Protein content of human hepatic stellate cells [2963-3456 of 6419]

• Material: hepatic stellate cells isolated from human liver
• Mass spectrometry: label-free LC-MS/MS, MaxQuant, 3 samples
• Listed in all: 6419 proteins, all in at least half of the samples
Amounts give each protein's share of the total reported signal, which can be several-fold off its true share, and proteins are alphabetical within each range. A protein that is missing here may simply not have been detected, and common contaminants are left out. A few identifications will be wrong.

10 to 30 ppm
Symbol	Accession	Description
A0A0B4J2E5	A0A0B4J2E5	
AAAS	Q9NRG9	Aladin
AASS	Q9UDR5	Alpha-aminoadipic semialdehyde synthase, mitochondrial
ABCB10	Q9NRK6	ATP-binding cassette sub-family B member 10, mitochondrial
ABCB8	Q9NUT2	Mitochondrial potassium channel ATP-binding subunit
ABLIM1	O14639	Actin-binding LIM protein 1
ABRAXAS2	Q15018	BRISC complex subunit Abraxas 2
ACP1	P24666	Low molecular weight phosphotyrosine protein phosphatase
ACSF2	Q96CM8	Medium-chain acyl-CoA ligase ACSF2, mitochondrial
ACSF3	Q4G176	Malonate--CoA ligase ACSF3, mitochondrial
ACSS2	Q9NR19	Acetyl-coenzyme A synthetase, cytoplasmic
ADARB1	P78563	Double-stranded RNA-specific editase 1
ADK	P55263	Adenosine kinase
ADSS2	P30520	Adenylosuccinate synthetase isozyme 2
AGO2	Q9UKV8	Protein argonaute-2
AHCTF1	Q8WYP5	Protein ELYS
AIFM2	Q9BRQ8	Ferroptosis suppressor protein 1
AIP	O00170	AH receptor-interacting protein
AKR1B10	O60218	Aldo-keto reductase family 1 member B10
ALAD	P13716	Delta-aminolevulinic acid dehydratase
ALG11	Q2TAA5	GDP-Man:Man(3)GlcNAc(2)-PP-Dol alpha-1,2-mannosyltransferase
ALG12	Q9BV10	Dol-P-Man:Man(7)GlcNAc(2)-PP-Dol alpha-1,6-mannosyltransferase
ALG3	Q92685	Dol-P-Man:Man(5)GlcNAc(2)-PP-Dol alpha-1,3-mannosyltransferase
ANAPC2	Q9UJX6	Anaphase-promoting complex subunit 2
ANAPC7	Q9UJX3	Anaphase-promoting complex subunit 7
ANKH	Q9HCJ1	Mineralization regulator ANKH
ANKRD17	O75179	Ankyrin repeat domain-containing protein 17
APOBEC3C	Q9NRW3	DNA dC->dU-editing enzyme APOBEC-3C
APOO	Q9BUR5	MICOS complex subunit MIC26
APPL1	Q9UKG1	DCC-interacting protein 13-alpha
AQR	O60306	RNA helicase aquarius
ARAP1	Q96P48	Arf-GAP with Rho-GAP domain, ANK repeat and PH domain-containing protein 1
ARFGAP1	Q8N6T3	ADP-ribosylation factor GTPase-activating protein 1
ARFGEF2	Q9Y6D5	Brefeldin A-inhibited guanine nucleotide-exchange protein 2
ARHGAP35	Q9NRY4	Rho GTPase-activating protein 35
ARHGEF10	O15013	Rho guanine nucleotide exchange factor 10
ARIH1	Q9Y4X5	E3 ubiquitin-protein ligase ARIH1
ARL2	P36404	ADP-ribosylation factor-like protein 2
ARL3	P36405	ADP-ribosylation factor-like protein 3
ATP11A	P98196	Phospholipid-transporting ATPase IH
ATP6V0B	Q99437	V-type proton ATPase 21 kDa proteolipid subunit c''
ATP9A	O75110	Probable phospholipid-transporting ATPase IIA
AZGP1	P25311	Zinc-alpha-2-glycoprotein
B3GALT6	Q96L58	Beta-1,3-galactosyltransferase 6
B4GALT4	O60513	Beta-1,4-galactosyltransferase 4
BABAM2	Q9NXR7	BRISC and BRCA1-A complex member 2
BCKDHA	P12694	2-oxoisovalerate dehydrogenase subunit alpha, mitochondrial
BICC1	Q9H694	Protein bicaudal C homolog 1
BIN1	O00499	Myc box-dependent-interacting protein 1
BLM	P54132	RecQ-like DNA helicase BLM
BMP2K	Q9NSY1	BMP-2-inducible protein kinase
BNIP3	Q12983	BCL2/adenovirus E1B 19 kDa protein-interacting protein 3
BOLA2	Q9H3K6	BolA-like protein 2
BPHL	Q86WA6	Serine hydrolase BPHL
BRCC3	P46736	Lys-63-specific deubiquitinase BRCC36
BRI3	O95415	Membrane protein BRI3
C11orf98	E9PRG8	Uncharacterized protein C11orf98
C1GALT1	Q9NS00	Glycoprotein-N-acetylgalactosamine 3-beta-galactosyltransferase 1
C1S	P09871	Complement C1s subcomponent
C4A	P0C0L4	Complement C4-A
CAMLG	P49069	Guided entry of tail-anchored proteins factor CAMLG
CASP3	P42574	Caspase-3
CBR3	O75828	Carbonyl reductase [NADPH] 3
CCDC87	Q9NVE4	Coiled-coil domain-containing protein 87
CCDC88A	Q3V6T2	Girdin
CCDC90B	Q9GZT6	Coiled-coil domain-containing protein 90B, mitochondrial
CCDC93	Q567U6	Coiled-coil domain-containing protein 93
CCDC9B	Q6ZUT6	Coiled-coil domain-containing protein 9B
CCND1	P24385	G1/S-specific cyclin-D1
CDH11	P55287	Cadherin-11
CDK5	Q00535	Cyclin-dependent kinase 5
CELF2	O95319	CUGBP Elav-like family member 2
CEP170B	Q9Y4F5	Centrosomal protein of 170 kDa protein B
CERCAM	Q5T4B2	Inactive glycosyltransferase 25 family member 3
CFAP20	Q9Y6A4	Cilia- and flagella-associated protein 20
CHCHD6	Q9BRQ6	MICOS complex subunit MIC25
CHMP3	Q9Y3E7	Charged multivesicular body protein 3
CHMP6	Q96FZ7	Charged multivesicular body protein 6
CIAO1	O76071	Probable cytosolic iron-sulfur protein assembly protein CIAO1
CLASP2	O75122	CLIP-associating protein 2
CLIC3	O95833	Chloride intracellular channel protein 3
CLIP2	Q9UDT6	CAP-Gly domain-containing linker protein 2
CLTCL1	P53675	Clathrin heavy chain 2
CLU	P10909	Clusterin
CMC1	Q7Z7K0	COX assembly mitochondrial protein homolog
CMTM6	Q9NX76	CKLF-like MARVEL transmembrane domain-containing protein 6
CNOT2	Q9NZN8	CCR4-NOT transcription complex subunit 2
CNOT9	Q92600	CCR4-NOT transcription complex subunit 9
CNRIP1	Q96F85	CB1 cannabinoid receptor-interacting protein 1
COASY	Q13057	Bifunctional coenzyme A synthase
COG1	Q8WTW3	Conserved oligomeric Golgi complex subunit 1
COLEC10	Q9Y6Z7	Collectin-10
COMMD10	Q9Y6G5	COMM domain-containing protein 10
COPS8	Q99627	COP9 signalosome complex subunit 8
COX6A1	P12074	Cytochrome c oxidase subunit 6A1, mitochondrial
CSK	P41240	Tyrosine-protein kinase CSK
CSNK1D	P48730	Casein kinase I isoform delta
CSPG4	Q6UVK1	Chondroitin sulfate proteoglycan 4
CSTF3	Q12996	Cleavage stimulation factor subunit 3
CTBP2	P56545	C-terminal-binding protein 2
CTDP1	Q9Y5B0	RNA polymerase II subunit A C-terminal domain phosphatase
CTHRC1	Q96CG8	Collagen triple helix repeat-containing protein 1
CTSK	P43235	Cathepsin K
CYBC1	Q9BQA9	Cytochrome b-245 chaperone 1
CYRIB	Q9NUQ9	CYFIP-related Rac1 interactor B
DBI	P07108	Acyl-CoA-binding protein
DCAKD	Q8WVC6	Dephospho-CoA kinase domain-containing protein
DCTN6	O00399	Dynactin subunit 6
DDAH1	O94760	N(G),N(G)-dimethylarginine dimethylaminohydrolase 1
DDT/DDTL	P30046	D-dopachrome decarboxylase
DDX20	Q9UHI6	Probable ATP-dependent RNA helicase DDX20
DDX47	Q9H0S4	Probable ATP-dependent RNA helicase DDX47
DENND10/DENND10P1	Q8TCE6	DENN domain-containing protein 10
DEPTOR	Q8TB45	DEP domain-containing mTOR-interacting protein
DERA	Q9Y315	Deoxyribose-phosphate aldolase
DGKA	P23743	Diacylglycerol kinase alpha
DHX16	O60231	Pre-mRNA-splicing factor ATP-dependent RNA helicase DHX16
DNAAF5	Q86Y56	Dynein axonemal assembly factor 5
DNAJB12	Q9NXW2	DnaJ homolog subfamily B member 12
DNAJC16	Q9Y2G8	DnaJ homolog subfamily C member 16
DNAJC19	Q96DA6	Mitochondrial import inner membrane translocase subunit TIM14
DOCK5	Q9H7D0	Dedicator of cytokinesis protein 5
DPY19L3	Q6ZPD9	Protein C-mannosyl-transferase DPY19L3
DPY30	Q9C005	Protein dpy-30 homolog
DRAP1	Q14919	Dr1-associated corepressor
DYM	Q7RTS9	Dymeclin
ECHDC1	Q9NTX5	Ethylmalonyl-CoA decarboxylase
EDEM3	Q9BZQ6	ER degradation-enhancing alpha-mannosidase-like protein 3
EEFSEC	P57772	Selenocysteine-specific elongation factor
EFR3A	Q14156	Protein EFR3 homolog A
EHBP1	Q8NDI1	EH domain-binding protein 1
ELAC2	Q9BQ52	Zinc phosphodiesterase ELAC protein 2
EMC6	Q9BV81	ER membrane protein complex subunit 6
EML3	Q32P44	Echinoderm microtubule-associated protein-like 3
ENY2	Q9NPA8	Transcription and mRNA export factor ENY2
EPM2AIP1	Q7L775	EPM2A-interacting protein 1
ERCC2	P18074	General transcription and DNA repair factor IIH helicase subunit XPD
EXD2	Q9NVH0	Exonuclease 3'-5' domain-containing protein 2
EXOSC10	Q01780	Exosome complex component 10
EXOSC4	Q9NPD3	Exosome complex component RRP41
EXOSC6	Q5RKV6	Exosome complex component MTR3
FAH	P16930	Fumarylacetoacetase
FAM120B	Q96EK7	Constitutive coactivator of peroxisome proliferator-activated receptor gamma
FAM20B	O75063	Glycosaminoglycan xylosylkinase
FAM91A1	Q658Y4	Protein FAM91A1
FAM98B	Q52LJ0	Protein FAM98B
FBXO22	Q8NEZ5	F-box only protein 22
FBXW11/BTRC	Q9UKB1	F-box/WD repeat-containing protein 11
FHOD1	Q9Y613	FH1/FH2 domain-containing protein 1
FKBP14	Q9NWM8	Peptidyl-prolyl cis-trans isomerase FKBP14
FKRP	Q9H9S5	Ribitol 5-phosphate transferase FKRP
FMNL2	Q96PY5	Formin-like protein 2
FOSL1	P15407	Fos-related antigen 1
FOXK1	P85037	Forkhead box protein K1
FUCA2	Q9BTY2	Plasma alpha-L-fucosidase
FUT8	Q9BYC5	Alpha-(1,6)-fucosyltransferase
GALK1	P51570	Galactokinase
GALNS	P34059	N-acetylgalactosamine-6-sulfatase
GAR1	Q9NY12	H/ACA ribonucleoprotein complex subunit 1
GAS6	Q14393	Growth arrest-specific protein 6
GATAD2B	Q8WXI9	Transcriptional repressor p66-beta
GATD1	Q8NB37	Glutamine amidotransferase-like class 1 domain-containing protein 1
GCC2	Q8IWJ2	GRIP and coiled-coil domain-containing protein 2
GCDH	Q92947	Glutaryl-CoA dehydrogenase, mitochondrial
GCLM	P48507	Glutamate--cysteine ligase regulatory subunit
GDF15	Q99988	Growth/differentiation factor 15
GFUS	Q13630	GDP-L-fucose synthase
GGT7	Q9UJ14	Glutathione hydrolase 7
GID8	Q9NWU2	Glucose-induced degradation protein 8 homolog
GMFB	P60983	Glia maturation factor beta
GMPR2	Q9P2T1	GMP reductase 2
GNL2	Q13823	Nucleolar GTP-binding protein 2
GNPDA1	P46926	Glucosamine-6-phosphate deaminase 1
GOLPH3	Q9H4A6	Golgi phosphoprotein 3
GPR180	Q86V85	Integral membrane protein GPR180
GPR89A/GPR89B	B7ZAQ6	Golgi pH regulator A
GRAMD1A	Q96CP6	Protein Aster-A
GTF2F1	P35269	General transcription factor IIF subunit 1
GTF2F2	P13984	General transcription factor IIF subunit 2
GTF3C1	Q12789	General transcription factor 3C polypeptide 1
GUK1	Q16774	Guanylate kinase
GYPC	P04921	Glycophorin-C
GYS2	P54840	Glycogen [starch] synthase, liver
HABP4	Q5JVS0	Intracellular hyaluronan-binding protein 4
HCLS1	P14317	Hematopoietic lineage cell-specific protein
HGH1	Q9BTY7	Protein HGH1 homolog
HMCN1	Q96RW7	Hemicentin-1
IBA57	Q5T440	Iron-sulfur cluster assembly factor IBA57, mitochondrial
IFIT3	O14879	Interferon-induced protein with tetratricopeptide repeats 3
IK	Q13123	Protein Red
IMP4	Q96G21	U3 small nucleolar ribonucleoprotein protein IMP4
INPP5A	Q14642	Inositol polyphosphate-5-phosphatase A
INTS5	Q6P9B9	Integrator complex subunit 5
IRAG1	Q9Y6F6	Inositol 1,4,5-triphosphate receptor associated 1
ISOC1	Q96CN7	Isochorismatase domain-containing protein 1
ITGB3	P05106	Integrin beta-3
ITPRID2	P28290	Protein ITPRID2
KDM1A	O60341	Lysine-specific histone demethylase 1A
KRR1	Q13601	KRR1 small subunit processome component homolog
LACTB2	Q53H82	Endoribonuclease LACTB2
LAMA5	O15230	Laminin subunit alpha-5
LAMTOR5	O43504	Ragulator complex protein LAMTOR5
LARS2	Q15031	Leucine--tRNA ligase, mitochondrial
LEPROT	O15243	Leptin receptor gene-related protein
LGALS9	O00182	Galectin-9
LLGL1	Q15334	Lethal(2) giant larvae protein homolog 1
LOXL4	Q96JB6	Lysyl oxidase homolog 4
LRSAM1	Q6UWE0	E3 ubiquitin-protein ligase LRSAM1
LSG1	Q9H089	Large subunit GTPase 1 homolog
LSM7	Q9UK45	U6 snRNA-associated Sm-like protein LSm7
LTN1	O94822	E3 ubiquitin-protein ligase listerin
LYAR	Q9NX58	Cell growth-regulating nucleolar protein
LYPLA1	O75608	Acyl-protein thioesterase 1
LYRM4	Q9HD34	LYR motif-containing protein 4
MAD1L1	Q9Y6D9	Mitotic spindle assembly checkpoint protein MAD1
MAGED1	Q9Y5V3	Melanoma-associated antigen D1
MAP1LC3A	Q9H492	Microtubule-associated protein 1 light chain 3 alpha
MAP2	P11137	Microtubule-associated protein 2
MAP4K5	Q9Y4K4	Mitogen-activated protein kinase kinase kinase kinase 5
MARK2	Q7KZI7	Serine/threonine-protein kinase MARK2
MCM7	P33993	DNA replication licensing factor MCM7
MICAL3	Q7RTP6	[F-actin]-monooxygenase MICAL3
MICOS13	Q5XKP0	MICOS complex subunit MIC13
MICU2	Q8IYU8	Calcium uptake protein 2, mitochondrial
MLF2	Q15773	Myeloid leukemia factor 2
MLYCD	O95822	Malonyl-CoA decarboxylase, mitochondrial
MOB1A/MOB1B	Q9H8S9	MOB kinase activator 1A
MPDZ	O75970	Multiple PDZ domain protein
MRE11	P49959	Double-strand break repair protein MRE11
MRPL10	Q7Z7H8	Large ribosomal subunit protein uL10m
MRPL17	Q9NRX2	Large ribosomal subunit protein bL17m
MRPL2	Q5T653	Large ribosomal subunit protein uL2m
MRPL20	Q9BYC9	Large ribosomal subunit protein bL20m
MRPL22	Q9NWU5	Large ribosomal subunit protein uL22m
MRPL32	Q9BYC8	Large ribosomal subunit protein bL32m
MRPL47	Q9HD33	Large ribosomal subunit protein uL29m
MRPL48	Q96GC5	Large ribosomal subunit protein mL48
MRPL49	Q13405	Large ribosomal subunit protein mL49
MRPL53	Q96EL3	Large ribosomal subunit protein mL53
MRPS14	O60783	Small ribosomal subunit protein uS14m
MRPS15	P82914	Small ribosomal subunit protein uS15m
MRPS18A	Q9NVS2	Large ribosomal subunit protein mL66
MRPS28	Q9Y2Q9	Small ribosomal subunit protein bS1m
MRPS31	Q92665	Small ribosomal subunit protein mS31
MRPS6	P82932	Small ribosomal subunit protein bS6m
MT-ATP8	P03928	ATP synthase F(0) complex subunit 8
MTA1	Q13330	Metastasis-associated protein MTA1
MVD	P53602	Diphosphomevalonate decarboxylase
MYCBP	Q99417	c-Myc-binding protein
MYD88	Q99836	Myeloid differentiation primary response protein MyD88
NAA25	Q14CX7	N-alpha-acetyltransferase 25, NatB auxiliary subunit
NADSYN1	Q6IA69	Glutamine-dependent NAD(+) synthetase
NAGPA	Q9UK23	N-acetylglucosamine-1-phosphodiester alpha-N-acetylglucosaminidase
NDFIP1	Q9BT67	NEDD4 family-interacting protein 1
NDUFB6	O95139	NADH dehydrogenase [ubiquinone] 1 beta subcomplex subunit 6
NDUFB8	O95169	NADH dehydrogenase [ubiquinone] 1 beta subcomplex subunit 8, mitochondrial
NDUFS5	O43920	NADH dehydrogenase [ubiquinone] iron-sulfur protein 5
NEDD4	P46934	E3 ubiquitin-protein ligase NEDD4
NF2	P35240	Merlin
NHERF2	Q15599	Na(+)/H(+) exchange regulatory cofactor NHE-RF2
NHP2	Q9NX24	H/ACA ribonucleoprotein complex subunit 2
NIP7	Q9Y221	60S ribosome subunit biogenesis protein NIP7 homolog
NMI	Q13287	N-myc-interactor
NOC4L	Q9BVI4	Nucleolar complex protein 4 homolog
NOL11	Q9H8H0	Nucleolar protein 11
NOLC1	Q14978	Nucleolar and coiled-body phosphoprotein 1
NOP10	Q9NPE3	H/ACA ribonucleoprotein complex subunit 3
NOP16	Q9Y3C1	Nucleolar protein 16
NR2F2	P24468	COUP transcription factor 2
NRM	Q8IXM6	Nurim
NSA2	O95478	Ribosome biogenesis protein NSA2 homolog
NUB1	Q9Y5A7	NEDD8 ultimate buster 1
NUCKS1	Q9H1E3	Nuclear ubiquitous casein and cyclin-dependent kinase substrate 1
NUDT16	Q96DE0	U8 snoRNA-decapping enzyme
NUP37	Q8NFH4	Nucleoporin Nup37
NUP50	Q9UKX7	Nuclear pore complex protein Nup50
NUP54	Q7Z3B4	Nucleoporin p54
NUP58	Q9BVL2	Nucleoporin p58/p45
OGA	O60502	Protein O-GlcNAcase
OPLAH	O14841	5-oxoprolinase
OSBPL3	Q9H4L5	Oxysterol-binding protein-related protein 3
OSBPL9	Q96SU4	Oxysterol-binding protein-related protein 9
PAFAH1B3	Q15102	Platelet-activating factor acetylhydrolase IB subunit alpha1
PALM	O75781	Paralemmin-1
PCNP	Q8WW12	PEST proteolytic signal-containing nuclear protein
PCYOX1L	Q8NBM8	Prenylcysteine oxidase 1-like
PDE4DIP	Q5VU43	Myomegalin
PDHX	O00330	Pyruvate dehydrogenase protein X component, mitochondrial
PEX13	Q92968	Peroxisomal membrane protein PEX13
PEX19/DCAF8	P40855	Peroxisomal biogenesis factor 19
PHF5A	Q7RTV0	PHD finger-like domain-containing protein 5A
PHPT1	Q9NRX4	14 kDa phosphohistidine phosphatase
PIP4K2A	P48426	Phosphatidylinositol 5-phosphate 4-kinase type-2 alpha
PIP4K2C	Q8TBX8	Phosphatidylinositol 5-phosphate 4-kinase type-2 gamma
PIP4P1	Q86T03	Type 1 phosphatidylinositol 4,5-bisphosphate 4-phosphatase
PKN2	Q16513	Serine/threonine-protein kinase N2
PKP1	Q13835	Plakophilin-1
PLA2G15	Q8NCC3	Lysosomal phospholipase A and acyltransferase
PLXND1	Q9Y4D7	Plexin-D1
POLR1C	O15160	DNA-directed RNA polymerases I and III subunit RPAC1
POSTN	Q15063	Periostin
PPAN	Q9NQ55	Suppressor of SWI4 1 homolog
PPIH	O43447	Peptidyl-prolyl cis-trans isomerase H
PPIL1	Q9Y3C6	Peptidyl-prolyl cis-trans isomerase-like 1
PPP4C	P60510	Serine/threonine-protein phosphatase 4 catalytic subunit
PPP4R1	Q8TF05	Serine/threonine-protein phosphatase 4 regulatory subunit 1
PPP6R1	Q9UPN7	Serine/threonine-protein phosphatase 6 regulatory subunit 1
PREP	P48147	Prolyl endopeptidase
PREPL	Q4J6C6	Prolyl endopeptidase-like
PRKACA	P17612	cAMP-dependent protein kinase catalytic subunit alpha
PRP4K	Q13523	Serine/threonine-protein kinase PRP4 homolog
PRPSAP2	O60256	Phosphoribosyl pyrophosphate synthase-associated protein 2
PSIP1	O75475	PC4 and SFRS1-interacting protein
PSMB8	P28062	Proteasome subunit beta type-8
PSMB9	P28065	Proteasome subunit beta type-9
PSMF1	Q92530	Proteasome inhibitor PI31 subunit
PSMG2	Q969U7	Proteasome assembly chaperone 2
PTPA	Q15257	Serine/threonine-protein phosphatase 2A activator
PTPMT1	Q8WUK0	Phosphatidylglycerophosphatase and protein-tyrosine phosphatase 1
PTPRF	P10586	Receptor-type tyrosine-protein phosphatase F
PTRHD1	Q6GMV3	Putative peptidyl-tRNA hydrolase PTRHD1
PURB	Q96QR8	Transcriptional regulator protein Pur-beta
QSOX2	Q6ZRP7	Sulfhydryl oxidase 2
RAB22A	Q9UL26	Ras-related protein Rab-22A
RAB27A	P51159	Ras-related protein Rab-27A
RAB29	O14966	Ras-related protein Rab-7L1
RAB31	Q13636	Ras-related protein Rab-31
RAB3D	O95716	Ras-related protein Rab-3D
RAB9A/RAB9B	P51151	Ras-related protein Rab-9A
RABEP2	Q9H5N1	Rab GTPase-binding effector protein 2
RABL6	Q3YEC7	Rab-like protein 6
RAE1	P78406	mRNA export factor RAE1
RANBP3	Q9H6Z4	Ran-binding protein 3
RAP1A	P62834	Ras-related protein Rap-1A
RARS2	Q5T160	Probable arginine--tRNA ligase, mitochondrial
RASA1	P20936	Ras GTPase-activating protein 1
RAVER1	Q8IY67	Ribonucleoprotein PTB-binding 1
RBM10	P98175	RNA-binding protein 10
RBM12B	Q8IXT5	RNA-binding protein 12B
RBM15	Q96T37	RNA-binding protein 15
RBM27	Q9P2N5	RNA-binding protein 27
RBM34	P42696	RNA-binding protein 34
RBMS1	P29558	RNA-binding motif, single-stranded-interacting protein 1
RECK	O95980	Reversion-inducing cysteine-rich protein with Kazal motifs
REEP3	Q6NUK4	Receptor expression-enhancing protein 3
RFC2	P35250	Replication factor C subunit 2
RHBDF1	Q96CC6	Inactive rhomboid protein 1
RINT1	Q6NUQ1	RAD50-interacting protein 1
RIOX1	Q9H6W3	Ribosomal oxygenase 1
RIPK1	Q13546	Receptor-interacting serine/threonine-protein kinase 1
RMDN2	Q96LZ7	Regulator of microtubule dynamics protein 2
RNASEK	Q6P5S7	Ribonuclease kappa
RNF20	Q5VTR2	E3 ubiquitin-protein ligase BRE1A
RNPS1	Q15287	RNA-binding protein with serine-rich domain 1
ROMO1	P60602	Reactive oxygen species modulator 1
ROR1	Q01973	Inactive tyrosine-protein kinase transmembrane receptor ROR1
RPA1	P27694	Replication protein A 70 kDa DNA-binding subunit
RPA2	P15927	Replication protein A 32 kDa subunit
RRM2B	Q7LG56	Ribonucleoside-diphosphate reductase subunit M2 B
RSL24D1	Q9UHA3	Probable ribosome biogenesis protein RLP24
SARM1	Q6SZW1	NAD(+) hydrolase SARM1
SCAMP4	Q969E2	Secretory carrier-associated membrane protein 4
SCD5	Q86SK9	Stearoyl-CoA desaturase 5
SDC2	P34741	Syndecan-2
SDF2L1	Q9HCN8	Stromal cell-derived factor 2-like protein 1
SEC11C	Q9BY50	Signal peptidase complex catalytic subunit SEC11C
SEC24A	O95486	Protein transport protein Sec24A
SEMA3C	Q99985	Semaphorin-3C
SENP3	Q9H4L4	Sentrin-specific protease 3
SEPHS1	P49903	Selenide, water dikinase 1
SERPINB8	P50452	Serpin B8
SF3B4	Q15427	Splicing factor 3B subunit 4
SGPP1	Q9BX95	Sphingosine-1-phosphate phosphatase 1
SH3BGRL	O75368	Adapter SH3BGRL
SLC1A4	P43007	Neutral amino acid transporter A
SLC27A3	Q5K4L6	Long-chain fatty acid transport protein 3
SLC30A6	Q6NXT4	Zinc transporter 6
SLC39A1	Q9NY26	Zinc transporter ZIP1
SLC49A4	Q96SL1	Solute carrier family 49 member 4
SLC50A1	Q9BRV3	Sugar transporter SWEET1
SLC52A2/SLC52A1	Q9HAB3	Solute carrier family 52, riboflavin transporter, member 2
SLC67A1	Q96BI1	Solute carrier family 67 member A1
SLC9A7	Q96T83	Sodium/hydrogen exchanger 7
SLIT3	O75094	Slit homolog 3 protein
SMAP	O00193	Small acidic protein
SMARCA4	P51532	SWI/SNF-related matrix-associated actin-dependent regulator of chromatin subfamily A member 4
SMC4	Q9NTJ3	Structural maintenance of chromosomes protein 4
SMG6	Q86US8	Telomerase-binding protein EST1A
SNRPB2	P08579	U2 small nuclear ribonucleoprotein B''
SNX5	Q9Y5X3	Sorting nexin-5
SON	P18583	Protein SON
SORBS2	O94875	Sorbin and SH3 domain-containing protein 2
SPATS2	Q86XZ4	Spermatogenesis-associated serine-rich protein 2
SPG21	Q9NZD8	Maspardin
SRC	P12931	Proto-oncogene tyrosine-protein kinase Src
SRPK1	Q96SB4	SRSF protein kinase 1
SRSF11	Q05519	Serine/arginine-rich splicing factor 11
SSH3	Q8TE77	Protein phosphatase Slingshot homolog 3
STK39	Q9UEW8	STE20/SPS1-related proline-alanine-rich protein kinase
STRIP1	Q5VSL9	Striatin-interacting protein 1
STRN4	Q9NRL3	Striatin-4
STX16	O14662	Syntaxin-16
STX7	O15400	Syntaxin-7
STXBP2	Q15833	Syntaxin-binding protein 2
SUMF1	Q8NBK3	Formylglycine-generating enzyme
SUPT6H	Q7KZ85	Transcription elongation factor SPT6
SURF6	O75683	Surfeit locus protein 6
SYNGR1	O43759	Synaptogyrin-1
SYNJ2	O15056	Synaptojanin-2
TACC1	O75410	Transforming acidic coiled-coil-containing protein 1
TAOK3	Q9H2K8	Serine/threonine-protein kinase TAO3
TARS2	Q9BW92	Threonine--tRNA ligase, mitochondrial
TBC1D23	Q9NUY8	TBC1 domain family member 23
TBC1D2B	Q9UPU7	TBC1 domain family member 2B
TBC1D8B	Q0IIM8	TBC1 domain family member 8B
TBCE	Q15813	Tubulin-specific chaperone E
TBK1	Q9UHD2	Serine/threonine-protein kinase TBK1
TBXAS1	P24557	Thromboxane-A synthase
TCEAL3/TCEAL5	Q969E4	Transcription elongation factor A protein-like 3
TELO2	Q9Y4R8	Telomere length regulation protein TEL2 homolog
TFAM	Q00059	Transcription factor A, mitochondrial
TGFB1	P01137	Transforming growth factor beta-1 proprotein
TGFB2	P61812	Transforming growth factor beta-2 proprotein
TIGAR	Q9NQ88	Fructose-2,6-bisphosphatase TIGAR
TIMM10	P62072	Mitochondrial import inner membrane translocase subunit Tim10
TIMMDC1	Q9NPL8	Complex I assembly factor TIMMDC1, mitochondrial
TIPRL	O75663	TIP41-like protein
TLR3	O15455	Toll-like receptor 3
TM7SF3	Q9NS93	Transmembrane 7 superfamily member 3
TMEM181	Q9P2C4	Transmembrane protein 181
TMEM184C	Q9NVA4	Transmembrane protein 184C
TMEM222	Q9H0R3	Transmembrane protein 222
TMEM231	Q9H6L2	Transmembrane protein 231
TMEM237	Q96Q45	Transmembrane protein 237
TMEM259	Q4ZIN3	Membralin
TMEM50B	P56557	Transmembrane protein 50B
TMEM63B	Q5T3F8	Mechanosensitive cation channel TMEM63B
TMEM70	Q9BUB7	Transmembrane protein 70, mitochondrial
TNFRSF10B	O14763	Tumor necrosis factor receptor superfamily member 10B
TNPO2	O14787	Transportin-2
TOM1L2	Q6ZVM7	TOM1-like protein 2
TOMM6	Q96B49	Mitochondrial import receptor subunit TOM6 homolog
TPD52L1	Q16890	Tumor protein D53
TPRG1L	Q5T0D9	Tumor protein p63-regulated gene 1-like protein
TPST1	O60507	Protein-tyrosine sulfotransferase 1
TRADD	Q15628	Tumor necrosis factor receptor type 1-associated DEATH domain protein
TRAPPC12	Q8WVT3	Trafficking protein particle complex subunit 12
TRAPPC4	Q9Y296	Trafficking protein particle complex subunit 4
TRAPPC8	Q9Y2L5	Trafficking protein particle complex subunit 8
TRMT1	Q9NXH9	tRNA (guanine(26)-N(2))-dimethyltransferase
TSNAX	Q99598	Translin-associated protein X
TTC1	Q99614	Tetratricopeptide repeat protein 1
TTN	Q8WZ42	Titin
TUBGCP2	Q9BSJ2	Gamma-tubulin complex component 2
TUSC3	Q13454	Dolichyl-diphosphooligosaccharide--protein glycosyltransferase subunit TUSC3
TXNRD2	Q9NNW7	Thioredoxin reductase 2, mitochondrial
TYMP	P19971	Thymidine phosphorylase
UBA3	Q8TBC4	NEDD8-activating enzyme E1 catalytic subunit
UBE2O	Q9C0C9	(E3-independent) E2 ubiquitin-conjugating enzyme
UBL5	Q9BZL1	Ubiquitin-like protein 5
UBQLN2	Q9UHD9	Ubiquilin-2
UBR5	O95071	E3 ubiquitin-protein ligase UBR5
UBXN6	Q9BZV1	UBX domain-containing protein 6
UCHL3	P15374	Ubiquitin carboxyl-terminal hydrolase isozyme L3
UMPS	P11172	Uridine 5'-monophosphate synthase
URB1	O60287	Nucleolar pre-ribosomal-associated protein 1
USP10	Q14694	Ubiquitin carboxyl-terminal hydrolase 10
USP39	Q53GS9	Ubiquitin carboxyl-terminal hydrolase 39
USP8	P40818	Ubiquitin carboxyl-terminal hydrolase 8
UTP14A	Q9BVJ6	U3 small nucleolar RNA-associated protein 14 homolog A
VKORC1	Q9BQB6	Vitamin K epoxide reductase complex subunit 1
VNN1	O95497	Pantetheinase
VPS13A	Q96RL7	Intermembrane lipid transfer protein VPS13A
VPS26C	O14972	Vacuolar protein sorting-associated protein 26C
VPS50	Q96JG6	Syndetin
VPS53	Q5VIR6	Vacuolar protein sorting-associated protein 53 homolog
VPS8	Q8N3P4	Vacuolar protein sorting-associated protein 8 homolog
VTN	P04004	Vitronectin
WASF2	Q9Y6W5	Actin-binding protein WASF2
WDR46	O15213	WD repeat-containing protein 46
WDR5	P61964	WD repeat-containing protein 5
WDR75	Q8IWA0	WD repeat-containing protein 75
WDR82	Q6UXN9	WD repeat-containing protein 82
YAP1	P46937	Transcriptional coactivator YAP1
YIPF4	Q9BSR8	Protein YIPF4
YKT6	O15498	Synaptobrevin homolog YKT6
YME1L1	Q96TA2	ATP-dependent zinc metalloprotease YME1L1
YTHDF3	Q7Z739	YTH domain-containing family protein 3
ZC3HC1	Q86WB0	Zinc finger C3HC-type protein 1
ZFPL1	O95159	Zinc finger protein-like 1
ZNF512	Q96ME7	Zinc finger protein 512
ZNF598	Q86UK7	E3 ubiquitin-protein ligase ZNF598
ZNFX1	Q9P2E3	NFX1-type zinc finger-containing protein 1
ZZEF1	O43149	Zinc finger ZZ-type and EF-hand domain-containing protein 1